# Vacuolar aminopeptidase 1 (APE1), Saccharomyces cerevisiae

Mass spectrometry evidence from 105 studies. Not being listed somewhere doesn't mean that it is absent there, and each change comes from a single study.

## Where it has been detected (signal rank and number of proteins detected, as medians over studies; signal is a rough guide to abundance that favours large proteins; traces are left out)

- cultured cells; rank 490 of 2800 (93 studies, middle half 310 to 710)
- colonies; rank 590 of 2500 (1 study)
- meiotic cells; rank 1600 of 2600 (1 study)

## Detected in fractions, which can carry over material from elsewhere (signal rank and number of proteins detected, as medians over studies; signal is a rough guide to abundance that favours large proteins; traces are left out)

- cultured cells, vacuoles; rank 60 of 1600 (4 studies, 4 to 95)
- cultured cells, vacuolar membrane; rank 100 of 2600 (1 study)
- cultured cells, mitochondria; rank 660 of 3500 (2 studies, 640 to 680)
- cultured cells, soluble fraction; rank 550 of 2200 (2 studies, 490 to 610)

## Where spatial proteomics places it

- vacuole; yeast cells

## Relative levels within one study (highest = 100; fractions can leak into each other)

- fractions of cultured cells: whole 100, crude membranes 36, carbonate-washed membranes 33, ER membranes, Rtn1 immunoisolation 22
- fractions of cultured cells: 100 kDa filter retentate 100, 50 kDa filter retentate 6, 30 kDa filter retentate 2
- fractions of cultured cells: cytosol 100, 1,000 g pellet 89, 3,000 g pellet 72, 6,000 g pellet 70, down to 78,000 g pellet 6

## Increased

- tunicamycin (4 h) vs untreated — wild-type Saccharomyces cerevisiae cells grown in SCD medium — 2.7x (n=4)
- rpn4 deletion vs wild type, both untreated — wild-type Saccharomyces cerevisiae cells grown in SCD medium — 1.7x (n=4)
- tunicamycin (4 h) vs untreated, in rpn4 deletion cells — wild-type Saccharomyces cerevisiae cells grown in SCD medium — 2.3x (n=4)
- 37 °C for 30 min vs 25 °C — soluble fraction of Saccharomyces cerevisiae cultures — 1.8x (n=6)
- 37 °C for 30 min then recovery at 25 °C vs 25 °C — soluble fraction of Saccharomyces cerevisiae cultures — 2x (n=3)
- 42 °C for 30 min then recovery at 25 °C vs 25 °C — soluble fraction of Saccharomyces cerevisiae cultures — 1.8x (n=3)
- 46 °C for 30 min vs 25 °C — soluble fraction of Saccharomyces cerevisiae cultures — 2.4x (n=3)
- nitrogen limitation (C/N 30) vs carbon limitation — Saccharomyces cerevisiae chemostat cultures at dilution rate 0.2 per hour — 2x (n=2)
- nitrogen limitation (C/N 50) vs carbon limitation — Saccharomyces cerevisiae chemostat cultures at dilution rate 0.2 per hour — 2.2x (n=2)
- nitrogen limitation (C/N 115) vs carbon limitation — Saccharomyces cerevisiae chemostat cultures at dilution rate 0.2 per hour — 2x (n=2)
- NatA knockout vs wild type, both grown on glycerol — BY4741 yeast cells — 1.9x (n=3)
- 12 °C vs 30 °C — Saccharomyces cerevisiae bioethanol strain Ethanol Red grown in anaerobic glucose-limited chemostats — 3.2x (n=3)
- replicatively aged vs young cells, both under caloric restriction — whole-cell extracts of Saccharomyces cerevisiae cells sorted by replicative age — 5.1x (n=3)
- ups1Δ vs wild type — Saccharomyces cerevisiae cells grown in synthetic complete glucose medium — 2.3x (n=4)
- 42 °C for 60 min vs 25 °C, wild type — Saccharomyces cerevisiae cells — 1.7x (n=3)
- 37 °C for 60 min vs 25 °C, wild type — Saccharomyces cerevisiae cells — 2.9x (n=2)
- 37 °C for 60 min vs 25 °C, Hsf1-depleted Msn2/4-deleted cells — Saccharomyces cerevisiae cells — 2.3x (n=3)
- 42 °C for 30 min vs 25 °C, Hsf1-depleted Msn2/4-deleted cells — Saccharomyces cerevisiae anchor-away strain cells — 3.1x (n=3)
- 10 h vs 0 h in sporulation medium — diploid SK1 budding yeast cells — 1.6x (n=3)
- nocodazole mitotic arrest (90 min) vs early S-phase (30 min) after release from G1 — W303 Saccharomyces cerevisiae cells synchronized in G1 with alpha factor and released — 1.3x (n=3)
- H2O2 (0.4 mM, 1 h) vs unstressed, wild-type strain — Saccharomyces cerevisiae wild-type BY4742 cells grown in SCD medium — 1.7x (n=4)
- H2O2 (0.4 mM, 1 h) vs unstressed, eIF4G1-only strain — Saccharomyces cerevisiae homogenic eIF4G1-only strain cells grown in SCD medium — 1.7x (n=4)
- 41°C for 4 h vs 25°C, in wild-type — Saccharomyces cerevisiae BY4741 cells grown in YPD — 3.3x (n=3)
- heat stress (39 C) vs unstressed — formaldehyde cross-linked total lysate (low-speed clarified) of Saccharomyces cerevisiae cells expressing Myc-tagged Tpk3 — 1.7x (n=3)
- heat stress (39 C) vs unstressed, supernatant fraction — high-speed sedimentation fractions of cross-linked lysate of Saccharomyces cerevisiae cells expressing Myc-tagged Tpk3 — 1.7x (n=3)
- 2 h glycerol at 37°C vs glucose, wild type — Saccharomyces cerevisiae BY4741 cells — 1.9x (n=4)
- desiccated and rehydrated soluble fraction vs total lysate — clarified lysate of Saccharomyces cerevisiae BY4742 cells from log-phase culture — 1.5x (n=3)
- 8 mM DTT (2 h) vs untreated — whole-cell homogenate of Saccharomyces cerevisiae (strain SSY122) cells grown in SCD medium — 2.9x (n=3)
- 2 ug/ml tunicamycin (3 h) vs untreated — whole-cell homogenate of Saccharomyces cerevisiae (strain SSY122) cells grown in SCD medium — 2.5x (n=3)
- ethanol vs glucose as carbon source, wild type — Saccharomyces cerevisiae cells — 3.2x (n=4)
- prior heat shock vs no heat shock, 1 h glucose starvation — haploid Saccharomyces cerevisiae cells grown in SCD medium — 2.3x (n=4)
- prior heat shock vs no heat shock, 20 h glucose starvation — haploid Saccharomyces cerevisiae cells grown in SCD medium — 2.2x (n=4)
- prior heat shock vs no heat shock, 1 h glucose starvation with antimycin A — haploid Saccharomyces cerevisiae cells grown in SCD medium — 1.9x (n=4)

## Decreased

- tryptophan-lacking vs tryptophan-containing medium, both in hydroxyurea — ymr1∆ inp53∆ mutant Saccharomyces cerevisiae cells — 1.7x (n=3)
- glycerol-evolved clones vs parental strain, grown in the glycerol evolution medium — diploid wine yeast Saccharomyces cerevisiae cultures grown in the glycerol evolution medium (glycerol, phenylalanine, threonine) — 1.8x (n=3)
- Hsf1 depletion with Msn2/Msn4 deletion vs wild type, at 25 °C — Saccharomyces cerevisiae cells — 2x (n=3)
- Hsf1 depletion with Msn2/Msn4 deletion vs wild type, at 37 °C for 60 min — Saccharomyces cerevisiae cells — 2.5x (n=2)
- Hsf1 depletion with Msn2/Msn4 deletion vs wild type, at 42 °C for 60 min — Saccharomyces cerevisiae cells — 3.2x (n=3)
- Hsf1 depletion with Msn2/Msn4 deletion vs control strain, at 37 °C for 30 min — Saccharomyces cerevisiae anchor-away strain cells — 2.6x (n=3)
- Hsf1 depletion with Msn2/Msn4 deletion vs control strain, at 42 °C for 30 min — Saccharomyces cerevisiae anchor-away strain cells — 2x (n=3)
- 2 h recovery vs YPE growth, wild type — Saccharomyces cerevisiae cells — 1.9x (n=3)
- spe1 deletion vs wild type, both under 6 h nitrogen starvation — Saccharomyces cerevisiae BY4741 yeast cells — 1.5x (n=4)
- rrp6 deletion vs wild type, both naive — Saccharomyces cerevisiae BY4741 rrp6 deletion cells vs Saccharomyces cerevisiae BY4741 wild-type cells — 3.8x (n=4)
- atg13 deletion vs wild type, both under nitrogen starvation — Saccharomyces cerevisiae W303-derived yeast cells — 1.5x (n=3)
- atg13 pho81 double deletion vs wild type, both under nitrogen starvation — Saccharomyces cerevisiae W303-derived yeast cells — 1.5x (n=3)
- oleate vs glucose as carbon source — whole cells of Saccharomyces cerevisiae strain BY4741 — 1.7x (n=4)

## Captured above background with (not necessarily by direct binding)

- eGFP-Atg8 pull-down (wild-type Ede1) vs untagged control — anti-GFP pull-downs from rapamycin-treated Saccharomyces cerevisiae cells — 3.5x (n=4)
- eGFP-Atg8 pull-down (Ede1 AIM mutant) vs untagged control — anti-GFP pull-downs from rapamycin-treated Saccharomyces cerevisiae cells — 4x (n=4)
- eGFP-Atg8 pull-down vs untagged control — anti-GFP pull-downs from rapamycin-treated Saccharomyces cerevisiae cells — 74x (n=4)
- GFP-Atg11 pull-down vs GFP alone — anti-GFP pull-downs from phosphate-starved Saccharomyces cerevisiae cells — 160x (n=4)

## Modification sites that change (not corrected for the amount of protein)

- S191 phosphorylation (P14904): rapamycin for 1 h vs untreated, in npr1 deletion cells — Saccharomyces cerevisiae cells grown in synthetic dextrose complete medium — 2.2x higher (n=3)
- S206 phosphorylation (P14904): rapamycin for 1 h vs untreated, in npr1 deletion cells — Saccharomyces cerevisiae cells grown in synthetic dextrose complete medium — 2.7x higher (n=3)